bamA (Outer membrane protein assembly factor BamA) in Escherichia coli

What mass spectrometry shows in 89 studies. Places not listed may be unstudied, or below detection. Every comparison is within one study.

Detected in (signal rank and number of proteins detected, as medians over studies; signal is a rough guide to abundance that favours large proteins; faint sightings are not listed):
- cultured cells (Escherichia coli with Escherichia virus T7) — #130 of 2700 (1 study)
- cultured cells (Escherichia coli with Piromyces finnis) — #140 of 1600 (1 study)
- cultured cells — #190 of 1600 (68 studies, middle half 140 to 320)
- adhered cells — #160 of 1000 (1 study)
- biofilm — #250 of 2100 (2 studies, 150 to 350)
- cultured cells (Escherichia coli with Eggerthella lenta) — #300 of 1300 (1 study)
- cultured cells (Escherichia coli with Escherichia phage hildybeyeler) — #420 of 2400 (1 study)
- SNU-C5 cells (Homo sapiens with Escherichia coli) — #3000 of 9100 (1 study)

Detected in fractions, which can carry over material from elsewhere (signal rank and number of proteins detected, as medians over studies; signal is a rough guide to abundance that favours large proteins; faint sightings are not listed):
- cultured cells, membrane vesicles, gradient fraction 7 — #3 of 2000 (1 study)
- cultured cells, membrane vesicles — #4 of 1500 (1 study)
- cultured cells, membrane vesicles, gradient fraction 8 — #5 of 2000 (1 study)
- cultured cells, membrane vesicles, gradient fraction 10 — #4 of 1100 (1 study)
- cultured cells, membrane vesicles, gradient fraction 6 — #6 of 2000 (1 study)
- cultured cells, membrane vesicles, gradient fraction 11 — #6 of 1900 (1 study)
- cultured cells, outer membrane — #3 of 400 (1 study)
- cultured cells, membranes — #10 of 1600 (2 studies, 6 to 14)
- cultured cells, membrane vesicles, gradient fraction 5 — #18 of 2000 (1 study)
- cultured cells, Tris/SDS-soluble fraction — #12 of 650 (1 study)
- cultured cells, Tris/Triton X-100-soluble fraction — #22 of 820 (1 study)
- cultured cells, membrane vesicles, gradient fraction 4 — #48 of 2000 (1 study)
- cultured cells, cell surface — #47 of 700 (1 study)
- cultured cells, insoluble fraction — #84 of 1900 (3 studies, 64 to 110)
- cultured cells, outer membrane vesicles — #32 of 210 (1 study)
- cultured cells, extracellular vesicles — #86 of 660 (2 studies, 32 to 140)
- cultured cells, OOPS interphase — #110 of 1100 (1 study)
- cultured cells, protein aggregates — #180 of 2400 (1 study)
- cultured cells, inclusion bodies — #140 of 1100 (1 study)
- cultured cells, 50S ribosomal particles — #120 of 860 (1 study)
- colony biofilm, outer membrane and extracellular matrix — #110 of 610 (1 study)
- culture medium (Escherichia phage lambda with Escherichia coli) — #220 of 1500 (1 study)
- cultured cells, 40S particles — #200 of 1000 (1 study)
- cultured cells, 20S particles — #300 of 1100 (1 study)
- cultured cells, 30S ribosomal particles — #280 of 1000 (1 study)

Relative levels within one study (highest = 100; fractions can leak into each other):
- fractions of cultured cells: membrane vesicles 100, membrane vesicles, gradient fraction 10 94, membrane vesicles, gradient fraction 8 90, membrane vesicles, gradient fraction 11 65, down to membrane vesicles, gradient fraction 3 10
- fractions of cultured cells: Tris/SDS-soluble fraction 100, Tris/Triton X-100-soluble fraction 97, Tris-soluble fraction 1

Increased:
- 90 min outgrowth vs stationary phase (0 min) — Escherichia coli K-12 cells growing in LB — 1.8× (n=2)
- hfq deletion vs wild type — Escherichia coli K-12 MG1655 cells grown in Gutnick minimal medium and nitrogen-starved for 24 h — 1.4× (n=3)
- tusA deletion vs wild type — Escherichia coli BW25113 cells grown anaerobically in LB with nitrate — 1.7× (n=3)
- mnmA deletion vs wild type — Escherichia coli BW25113 cells grown anaerobically in LB with nitrate — 1.6× (n=3)
- EPEC-0 infection (2 h) vs uninfected — human SNU-C5 colorectal cancer cells — 6.5× (n=2)
- EPEC-1 infection (2 h) vs uninfected — human SNU-C5 colorectal cancer cells — 34× (n=2)
- EPEC-2 infection (2 h) vs uninfected — human SNU-C5 colorectal cancer cells — 26× (n=2)
- EPEC-1 TirAA infection (2 h) vs uninfected — human SNU-C5 colorectal cancer cells — 40× (n=2)

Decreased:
- exponential phase vs lag phase — OOPS interphase (protein-RNA adducts) from UV-cross-linked Escherichia coli K-12 DH5α cells grown in M9LB medium — 1.3× (n=3)
- early stationary phase vs exponential phase — OOPS interphase (protein-RNA adducts) from UV-cross-linked Escherichia coli K-12 DH5α cells grown in M9LB medium — 1.9× (n=3)

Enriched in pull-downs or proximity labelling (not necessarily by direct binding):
- DXPS-ABP 1 adduct pull-down vs biotin control — pull-downs from Escherichia coli MG1655 lysate with immobilized DXPS-ABP 1 adducts — 2.2× (n=3, technical repeats)
- HRP-coated E. coli phagosome labeling vs unlabeled E. coli control — phagosome lumen proximity-labeling pull-downs from immortalized mouse bone marrow-derived macrophages — quantified only in HRP E. coli (n=3)

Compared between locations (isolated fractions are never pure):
- Tris/Triton X-100-soluble fraction vs Tris-soluble fraction — Escherichia coli K-12 MG1655 cells grown in LB to early stationary phase — 1500× higher (n=3)
- Tris/SDS-soluble fraction vs Tris-soluble fraction — Escherichia coli K-12 MG1655 cells grown in LB to early stationary phase — 880× higher (n=3)
- outer membrane vesicles vs parent whole bacteria — Escherichia coli cultured cells — 160× higher (n=3)